Caenorhabditis elegans asd-2, RNA-binding protein asd-2

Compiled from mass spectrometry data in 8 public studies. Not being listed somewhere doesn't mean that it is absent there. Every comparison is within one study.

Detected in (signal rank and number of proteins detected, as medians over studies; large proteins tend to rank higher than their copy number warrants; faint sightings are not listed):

- whole body; no. 2400 of 5000 (2 studies, 1700 to 3100)
- young adult; no. 2900 of 5400 (1 study)
- L4 larva; no. 3200 of 6000 (1 study)
- whole animal; no. 3000 of 5200 (2 studies, 2500 to 3500)

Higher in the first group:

- day 15 vs day 1 of adulthood, wild type, in whole adult C. elegans worms: 13-fold (n=4)
- ncl-1 RNAi vs control RNAi at adult day 2, in whole adult Caenorhabditis elegans worms fed E. coli HT115: 1.9-fold (n=5)

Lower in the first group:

- added Sip1 vs no added chaperone, in insoluble fraction of lysate from non-synchronized hsp-17 deletion Caenorhabditis elegans heated at 37 °C: 1.5-fold (n=4)
- cisplatin (300 ug/ml, 6 h) vs untreated, in 1-day-old adult Caenorhabditis elegans wild-type worms: 1.5-fold (n=4)
- cisplatin (300 ug/ml, 6 h) vs untreated, in sek-1 mutants, in 1-day-old adult Caenorhabditis elegans sek-1 mutant worms: 1.3-fold (n=4)

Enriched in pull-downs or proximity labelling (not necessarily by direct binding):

- UV-crosslinked vs non-crosslinked oligo(dT) capture, wild type, in oligo(dT) pull-downs from young adult wild-type Caenorhabditis elegans worms: 20-fold (n=2)